# Free amino acids in Staphylococcus aureus nos mutant versus wild type

Staphylococcus aureus nitric oxide synthase (saNOS, encoded by nos) oxidizes L-arginine to nitric oxide and citrulline. Wild-type and nos mutant cells were grown for 4 hours in tryptic soy broth lacking dextrose. Their intracellular amino acids were then measured by targeted LC-MS/MS. Citrulline and ornithine also arise from the arginine deiminase pathway in this species.

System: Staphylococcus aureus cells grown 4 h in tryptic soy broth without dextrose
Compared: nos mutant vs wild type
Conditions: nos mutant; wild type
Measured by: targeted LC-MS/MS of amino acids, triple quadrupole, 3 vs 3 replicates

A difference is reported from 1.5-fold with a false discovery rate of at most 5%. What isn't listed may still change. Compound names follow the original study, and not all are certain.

Of 19 compounds tested, 2 were higher and 2 lower in “nos mutant” than in “wild type”.

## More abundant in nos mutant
compound	factor	same direction in
Histidine	2.5×	3/3
Citrulline	2.4×	3/3

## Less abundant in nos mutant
molecule	factor	same direction in
Glutamic acid	2.1×	3/3
Valine	1.7×	3/3

Citrulline and histidine are higher in the mutant, while glutamate and valine are lower. Citrulline rises despite the loss of an enzyme that produces it, which points to indirect effects on arginine metabolism rather than direct loss of NOS product.